# Mus musculus RNA polymerase-associated protein RTF1 homolog (Rtf1)

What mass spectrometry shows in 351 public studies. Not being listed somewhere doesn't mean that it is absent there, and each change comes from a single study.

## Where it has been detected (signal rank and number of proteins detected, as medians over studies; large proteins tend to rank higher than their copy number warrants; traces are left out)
neural stem cells: #620 of 6000 (2 studies, 320 to 910)
Th17 cells: #640 of 6000 (1 study)
MIN6 cells: #810 of 8300 (1 study)
ML-1 cells: #840 of 7000 (1 study)
embryo head: #880 of 7400 (1 study)
lymph node T cells: #920 of 7000 (1 study)
spinal cord macrophages: #1000 of 8400 (1 study)
posterior presomitic mesoderm: #1100 of 7400 (1 study)
MH22a cells: #1100 of 6300 (1 study)
anterior presomitic mesoderm: #1200 of 7500 (1 study)
somites: #1300 of 7500 (1 study)
CGR8 cells: #1200 of 6000 (1 study)
T cells: #1300 of 6100 (3 studies, 1200 to 2100)
activated CD4+ T cells: #1100 of 4600 (2 studies, 780 to 1400)
neocortex: #1200 of 5100 (1 study)
spermatocytes: #1400 of 7000 (1 study)
B cells: #1300 of 6000 (3 studies, 1100 to 2000)
LLC cells: #1300 of 5500 (1 study)
spleen B cells: #1300 of 5900 (2 studies)
cortical projection neurons: #640 of 1400 (1 study)
forebrain excitatory neurons: #1200 of 4700 (1 study)
Th2 cells: #1500 of 7200 (2 studies, 1400 to 1600)
naive CD8+ T cells: #1200 of 4700 (2 studies, 1000 to 1400)
cortical neurons: #1300 of 5200 (4 studies, 780 to 2300)
γδT17 cells: #1400 of 6100 (1 study)
B16-F10 cells: #1600 of 7400 (1 study)
spermatogonia: #1400 of 5900 (2 studies, 1100 to 1700)
blood progenitor cells: #1700 of 8300 (1 study)
inhibitory forebrain neurons: #1200 of 3800 (1 study)
KPK cells: #1200 of 3700 (1 study)
CD4+ T cells: #1600 of 6600 (8 studies, middle half 1100 to 2000)
head: #1500 of 5800 (1 study)
embryo: #1500 of 5700 (1 study)
induced regulatory T cells: #1300 of 3800 (1 study)
cortical neurons (Mus musculus with West Nile virus): #1500 of 4800 (1 study)
thymus: #1800 of 7800 (3 studies, 1200 to 2600)
KP-1 cells: #1300 of 3600 (1 study)
pluripotent stem cells: #1800 of 7000 (1 study)
activated B cells: #1900 of 7800 (2 studies, 1800 to 2000)
activated splenocytes: #1500 of 5000 (1 study)
preCFU-E bone marrow progenitors: #1500 of 4400 (1 study)
podocytes: #1900 of 7400 (1 study)
preMegE bone marrow progenitors: #1500 of 4200 (1 study)
CD8+ T cells: #1900 of 6600 (13 studies, middle half 1800 to 2400)
MutuDC cells: #1900 of 6400 (1 study)
bone marrow pro/pre-B cells: #1500 of 4200 (1 study)
cancer-associated fibroblasts: #1800 of 5500 (1 study)
hepatoma cells: #2300 of 8600 (1 study)
colon epithelial cells: #2100 of 6800 (3 studies, 1900 to 2500)
Ba/F3 cells: #1800 of 5300 (2 studies, 1300 to 2400)
liver sinusoidal endothelial cells: #2100 of 6500 (1 study)
gastruloids: #1800 of 5000 (1 study)
neural retina: #2100 of 6200 (2 studies, 1800 to 2400)
ovary: #2200 of 6900 (2 studies, 2100 to 2200)
IMG microglial cells: #2300 of 7700 (2 studies)
leukemia stem cells: #2100 of 6100 (2 studies, 1800 to 2300)
lineage-negative bone marrow cells: #1700 of 4000 (1 study)
forebrain: #2400 of 7600 (1 study)
cytotoxic T cells: #2200 of 6600 (5 studies, 2100 to 3000)
diaphragm: #2200 of 6100 (1 study)
naive CD4+ T cells: #1700 of 3800 (3 studies, 1400 to 2100)
lung adenocarcinoma cells: #2100 of 5500 (1 study)
peritoneal exudate cells: #1900 of 4700 (1 study)
MEF cells: #2000 of 5100 (1 study)
natural killer cells: #1900 of 4600 (2 studies, 1400 to 2500)
mini-oocytes: #2200 of 6000 (1 study)
Hoxb8 progenitor cells: #2000 of 4800 (1 study)
spleen T cells: #1700 of 3300 (1 study)
marginal zone B cells: #2000 of 4900 (1 study)
splenic marginal zone B cells: #2100 of 4900 (1 study)
embryonic stem cells: #2100 of 5100 (22 studies, middle half 1700 to 2400)
spinal cord stem cell cultures: #2100 of 4900 (1 study)
Hoxb8-FL cells: #1500 of 2600 (1 study)
hematopoietic progenitor cells: #2400 of 6600 (1 study)
microglia: #2400 of 6300 (7 studies, 690 to 3000)
pre-B cells: #1600 of 3000 (2 studies, 1300 to 1900)
cerebral cortex: #2500 of 6800 (5 studies, 1400 to 4300)
neuroblastoma tumor: #2800 of 8200 (2 studies, 2600 to 3000)
mast cells: #2500 of 6600 (1 study)
muscle stem cells: #2300 of 5900 (2 studies, 2300 to 2400)
embryonic fibroblasts: #2500 of 6400 (19 studies, middle half 2000 to 3000)
Hepa 1-6 cells: #2800 of 7800 (1 study)
spleen: #2700 of 7500 (9 studies, middle half 2000 to 3100)
pancreas: #2800 of 7900 (1 study)
lung fibroblasts: #2700 of 7100 (1 study)
lung tumor: #2100 of 4400 (1 study)
bone marrow inflammatory monocytes: #2700 of 6700 (1 study)
mIMCD-3 cells: #2300 of 5100 (2 studies, 2200 to 2500)
bone marrow neutrophils: #2100 of 4100 (2 studies, 2000 to 2300)
AML cells: #2500 of 5600 (1 study)
colon epithelium (Mus musculus with Citrobacter rodentium): #2700 of 6300 (1 study)
blood myeloid cells: #2700 of 6000 (1 study)
striatum: #2800 of 6500 (3 studies, 2700 to 3000)
blastocyst: #2300 of 4400 (3 studies, 1700 to 2800)
tenocytes: #2800 of 6200 (1 study)
C2C12 cells: #2700 of 6100 (2 studies, 2500 to 2900)
intestinal crypts: #2300 of 4100 (1 study)
CLU177 cells: #2300 of 4100 (1 study)
immortalized macrophages: #2500 of 4900 (1 study)
embryonic cerebral cortex: #2800 of 6200 (2 studies, 2700 to 2900)
B16 cells: #2700 of 5600 (1 study)
testis: #2900 of 6600 (6 studies, 2400 to 4600)
fibroblasts: #2900 of 6400 (2 studies, 2200 to 3600)
N9 microglia: #2900 of 6300 (1 study)
muscle satellite cells: #1900 of 2700 (1 study)
peritoneal mast cells: #2500 of 4700 (1 study)
immortalized bone marrow-derived macrophages: #2400 of 4400 (3 studies, 2300 to 2400)
glomeruli: #3600 of 9700 (1 study)
brain: #3100 of 7400 (11 studies, middle half 2600 to 3400)
cardiac outflow tract: #2900 of 6200 (1 study)
heart: #2700 of 5400 (6 studies, 1500 to 4100)
round spermatids: #2900 of 6100 (2 studies, 2300 to 3400)
glomerular endothelial cells: #2300 of 4000 (1 study)
large intestine: #3200 of 7300 (1 study)
iKras PDAC cells: #2700 of 5100 (1 study)
Hoxb8-derived macrophages: #2700 of 5100 (2 studies, 1500 to 3900)
pancreatic epithelial cells: #2800 of 5400 (1 study)
hippocampus: #2900 of 5900 (8 studies, middle half 2400 to 3100)
gonadal adipose tissue: #3000 of 6400 (1 study)
bone marrow: #3300 of 7600 (2 studies, 2800 to 3900)
mesangial cells: #2300 of 3500 (1 study)
BMA3.1A7 cells: #2900 of 5500 (1 study)
retina: #2700 of 4800 (7 studies, 1400 to 3100)
small cell lung cancer cells: #2900 of 5700 (1 study)
skin fibroblasts: #2800 of 5400 (1 study)
kidney: #3200 of 6800 (5 studies, 2300 to 4100)
cortical GFP-negative cells: #2700 of 4700 (1 study)
RAW264.7 cells: #2900 of 5300 (3 studies, 2400 to 3100)
peritoneal macrophages: #3300 of 6800 (1 study)
lung: #3400 of 7400 (8 studies, middle half 3300 to 4400)
LM3 cells: #3000 of 5800 (1 study)
BV-2 cells: #3100 of 6200 (3 studies, 2500 to 3600)
femur: #3200 of 6200 (1 study)
pancreatic cancer organoids: #2900 of 5100 (1 study)
subcutaneous white adipose tissue: #3400 of 7100 (2 studies, 3000 to 3800)
liver: #3200 of 6400 (31 studies, middle half 2600 to 4100)
bone marrow monocytes: #2600 of 4100 (1 study)
NIH-3T3 cells: #3100 of 5700 (5 studies, 2200 to 3300)
kidney medullary cells: #2600 of 4200 (1 study)
thoracic aorta: #3600 of 7900 (1 study)
hepatocytes: #3600 of 7700 (2 studies, 2100 to 5000)
dentate gyrus granule cell layer: #2500 of 3700 (1 study)
Pfa1 cells: #2600 of 4100 (1 study)
stomach: #3600 of 7700 (2 studies, 3200 to 4100)
small intestine: #3200 of 6000 (2 studies, 2600 to 3900)
intestine: #3700 of 7800 (2 studies, 3300 to 4100)
colon: #3900 of 8800 (3 studies, 1800 to 4100)
paw skin: #3500 of 6900 (2 studies, 3300 to 3600)
cerebellum: #3400 of 6700 (4 studies, 1800 to 3900)
spinal cord neural stem cells: #3100 of 5400 (1 study)
NSC-34 cells: #3400 of 6300 (1 study)
midbrain: #3100 of 5100 (1 study)
pancreatic cancer cells: #3600 of 7100 (1 study)
bone marrow-derived macrophages: #3400 of 6300 (5 studies, 1700 to 4100)
pelvis: #3400 of 6100 (1 study)
Neuro-2a cells: #3700 of 7200 (2 studies, 3700 to 3800)
lung neutrophils: #2800 of 4200 (1 study)
cortical astrocytes: #3600 of 6500 (1 study)
cortical cultures: #2900 of 4200 (1 study)
liver endothelial cells: #2900 of 4100 (1 study)
bEnd.3 cells: #3300 of 5300 (2 studies, 3200 to 3400)
T-cell blasts: #2900 of 4100 (1 study)
small intestine epithelium: #3100 of 4900 (1 study)
splenic red pulp macrophages: #3600 of 6400 (1 study)
forearm bone: #3600 of 6400 (1 study)
heart left ventricle: #3200 of 5100 (1 study)
Paneth cells (Mus musculus with Salmonella enterica): #3100 of 4600 (1 study)
prefrontal cortex: #3600 of 6200 (3 studies, 3200 to 3800)
primary myoblasts: #3600 of 6000 (1 study)
glomerulus: #3700 of 6300 (3 studies, 2900 to 4100)
E0771 cells: #3600 of 6000 (1 study)
Paneth cells: #3200 of 4600 (1 study)
cultured microglia: #4000 of 7000 (1 study)
epididymal white adipose tissue: #3300 of 4800 (1 study)
kidney glomerulus: #4500 of 8800 (1 study)
macrophages: #3600 of 5500 (2 studies)
thalamus: #4600 of 8800 (1 study)
J774A.1 cells: #3800 of 5900 (1 study)
late 2-cell embryo: #3600 of 5200 (2 studies)
primary neurons: #4900 of 9200 (1 study)
skeletal muscle: #4400 of 7500 (2 studies, 4200 to 4600)
kidney tubules: #4100 of 6600 (1 study)
adipose tissue: #4200 of 6500 (1 study)
spinal cord: #4500 of 6900 (1 study)
gonadal white adipocytes: #5000 of 7600 (1 study)
hippocampal neurons: #4900 of 7300 (2 studies, 4300 to 5600)
intestinal epithelial cells: #5000 of 7300 (1 study)
dorsal root ganglion: #5600 of 8800 (2 studies, 5200 to 6000)
subcutaneous adipose tissue: #5900 of 8700 (1 study)
visceral adipose tissue: #6000 of 8700 (1 study)

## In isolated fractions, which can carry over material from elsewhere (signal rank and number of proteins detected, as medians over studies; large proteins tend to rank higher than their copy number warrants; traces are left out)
early differentiated embryonic stem cells, chromatin: #640 of 4200 (1 study)
embryonic stem cells, chromatin: #600 of 3400 (4 studies, 570 to 850)
epiblast stem cells, chromatin: #830 of 4000 (1 study)
bone marrow, cytoplasm: #1700 of 7300 (1 study)
C2C12 cells, cytoplasm: #2000 of 6900 (1 study)
brain microvessels, microvascular fragments: #2300 of 9100 (1 study)

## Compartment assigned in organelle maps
endoplasmic reticulum (UniProt gives nucleus and nucleoplasm): cortical neurons, primary neurons

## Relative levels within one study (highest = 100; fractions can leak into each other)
thymus 100, spleen 48
microglia 100, BV-2 cells 28, cultured microglia 15
fractions of neural stem cells: cytosol 100, whole 93, nucleus 43
cerebellum 100, olfactory bulb 86, frontal cortex 70, septum 61, down to tectum 47
fractions of 4T1 cells: small extracellular vesicles 100, large extracellular vesicles 48, 2800 g pellet 38, blebbisomes 26

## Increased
blastocysts from C57BL/6J female x PWK/PhJ male mice, cultured in vitro from 8-cell embryos vs full-grown oocytes of C57BL/6J female mice | blastocyst vs full-grown oocyte | quantified only in Blastocyst (n=2)
20,000×g organelle pellet of bone marrow-derived macrophages from mice | Spg11 knockout vs wild type, both after LPS priming and intracellular LPS | 1.6x (n=4)
cytoplasmic fraction of livers from 3-month-old C57BL/6 mice | hepatocyte-specific Atg7 knockout vs control | 3x
oocyte-like cells (mini-oocytes) induced in culture from mouse embryonic stem cells vs fully grown oocytes collected from ovaries of mice | 4F mini-oocytes (day 21) vs in vivo fully grown oocytes | 8.3x (n=3)
oocyte-like cells (mini-oocytes) induced in culture from mouse embryonic stem cells vs fully grown oocytes collected from ovaries of mice | 8F mini-oocytes (day 21) vs in vivo fully grown oocytes | 5.8x (n=3)
sciatic nerve of 4-week-old male mice | spared nerve injury vs sham surgery, 14 days after | 1.6x (n=6)

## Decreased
primary B cells from mouse lymph nodes, activated in culture | LPS + IL-4 stimulation vs naive | 1.5x (n=3)
splenic CD23+ B cells from mice, purified and stimulated in vitro | TLR9 ligand added vs none, in wild-type B cells stimulated with anti-IgM and anti-CD40 | 1.4x (n=4)
splenic CD23+ B cells from mice, purified and stimulated in vitro | TLR9 ligand added vs none, in Rock1 knockout B cells stimulated with anti-IgM and anti-CD40 | 1.5x (n=4)
brain of C57BL/6J mice | 4 weeks vs 1 week of age | 2.1x (n=9)
primary CD4+ T cells from mice transduced with an empty vector | CD3/CD28 activation for 24 h vs non-stimulated, empty vector | 1.5x (n=4)
primary CD4+ T cells from mice transduced with an empty vector | CD3/CD28 activation for 48 h vs non-stimulated, empty vector | 1.8x (n=4)
mouse embryonic fibroblasts and early iPSC colonies during reprogramming with Yamanaka factors | CYLD-deficient vs wild-type, day 3 of reprogramming | 1.6x (n=3)
mouse embryonic fibroblasts and early iPSC colonies during reprogramming with Yamanaka factors | CYLD-deficient vs wild-type, day 4 of reprogramming | 1.5x (n=3)
neutrophils differentiated from mouse Hoxb8 cells for 4 days vs mouse Hoxb8 cell-derived progenitors, before differentiation | day 4 neutrophils vs day 0 progenitors, control cells | 3.4x (n=3)
intestinal crypts from 100-day-old Apc+/Min mice | Stard7 intestinal epithelial knockout vs Stard7 floxed control, in Apc+/Min mice | 2x (n=5)
mini-gut organoids grown from mouse Lgr5+ intestinal stem cells in Matrigel | differentiated enterocyte-like state (Wnt inhibition with IWP-2) vs crypt-like state (Wnt stimulation with CHIR99021) | 1.6x (n=3)
mini-gut organoids grown in Matrigel from mouse Lgr5+ intestinal stem cells | differentiated (Wnt inhibition, IWP-2) vs crypt-like (Wnt stimulation, CHIR99021) | 1.6x (n=3)
kidney of C57BL/6J mice | 4 weeks vs 1 week of age | 2.1x (n=10)
mouse embryonic fibroblast (MEF) cells | osmotic stress (sucrose 450 mosm/L, 24 h) vs control medium, both Bpgm knockdown | 1.6x (n=5)
sorted male germ cells from mouse testis | zygotene vs leptotene spermatocytes | 1.9x (n=3)

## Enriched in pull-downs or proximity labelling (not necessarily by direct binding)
streptavidin pull-downs of EdU-labelled DNA-bound proteins from murine polyomavirus-infected C57 mouse embryonic fibroblasts | EdU pulse-chase (2 h) vs DMSO control with 2 h chase | 11x (n=5)
anti-TET1 ChIP-MS pull-downs from mouse embryonic stem cells grown in serum plus LIF | TET1 pull-down from wild-type cells vs Tet1 knockout cells | quantified only in wild type (n=3)
benzonase-treated chromatin immunoprecipitates from formaldehyde-crosslinked liver of C57BL/6N mice | PROX1 pull-down vs IgG control, with benzonase | quantified only in PROX1 (n=4)
streptavidin pull-downs of biotinylated proteins from S-phase synchronized mouse NIH3T3 cells | MCM2-TurboID pull-down vs control | quantified only in MCM2 (n=2)
streptavidin pull-downs of biotinylated proteins from S-phase synchronized mouse NIH3T3 cells | POLE3-TurboID pull-down vs control | quantified only in POLE3 (n=2)
streptavidin pull-downs of biotinylated proteins from S-phase synchronized mouse NIH3T3 cells | POLE4-TurboID pull-down vs control | quantified only in POLE4 (n=2)

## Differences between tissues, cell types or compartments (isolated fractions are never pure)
Mus musculus | dorsal spinal cord vs dorsal root ganglia | 1.7x higher (n=6)
Mus musculus | kidney vs brain | 1.3x lower (n=2)
Mus musculus | liver vs brain | 1.4x lower (n=2)
mouse neural stem cells | nucleus vs whole cell input | 2.1x lower (n=4)
mouse neural stem cells | nucleus vs cytosol | 2.4x lower (n=4)
Mus musculus | podocytes vs endothelial cells | 1.8x lower (n=5)
Mus musculus | outer nuclear layer vs photoreceptor segments, in control mice | 2.8x higher (n=6)
Mus musculus | thymus vs spleen | 1.7x higher (n=3)

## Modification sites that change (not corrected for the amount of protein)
S58 phosphorylation (A2AQ19): mouse Ba/F3 pro-B cells expressing JAK2 V617F | MEK inhibitor vs DMSO | 2.2x lower (n=4)
S63 and/or S65 phosphorylation (A2AQ19): quiescent primary lung fibroblasts from mice, grown to confluence in culture | 32 °C vs 37 °C, both in 350 mOsm/l medium | 1.8x higher (n=2)
S65 phosphorylation (A2AQ19): mouse Ba/F3 pro-B cells expressing JAK2 | EPO vs untreated, wild-type JAK2 | 4.6x higher (n=4)
S702 phosphorylation (A2AQ19): mouse 3T3-L1 adipocytes differentiated in culture | insulin (100 nM, 10 min) vs no insulin, in control cells | quantified only in control insulin (n=6)
S702 phosphorylation (A2AQ19): mouse 3T3-L1 adipocytes differentiated in culture | insulin (100 nM, 10 min) vs no insulin, in MPQ-treated cells | quantified only in MPQ insulin (n=4)
S702 phosphorylation (A2AQ19): mouse Ba/F3 pro-B cells expressing JAK2 | EPO vs untreated, wild-type JAK2 | 1.7x higher (n=4)
S702 phosphorylation (A2AQ19): mouse Ba/F3 pro-B cells expressing JAK2 | ruxolitinib and EPO vs EPO alone, wild-type JAK2 | 3.2x lower (n=4)
S702 phosphorylation (A2AQ19): quiescent primary lung fibroblasts from mice, grown to confluence in culture | 450 mOsm/l medium vs 350 mOsm/l control, both at 37 °C | 1.5x lower (n=2)
S702 phosphorylation (A2AQ19): quiescent primary lung fibroblasts from mice, grown to confluence in culture | 32 °C vs 37 °C, both in 350 mOsm/l medium | 1.6x lower (n=2)
S82 phosphorylation (A2AQ19): hippocampus of adult male C57BL/6N mice | pilocarpine-induced status epilepticus vs mock treatment, both 4 h after, diazepam given to both | 1.3x higher (n=4)
S82 phosphorylation (A2AQ19): hippocampus of adult male C57BL/6N mice | pilocarpine-induced status epilepticus vs mock treatment, both 24 h after, diazepam given to both | 1.3x higher (n=4)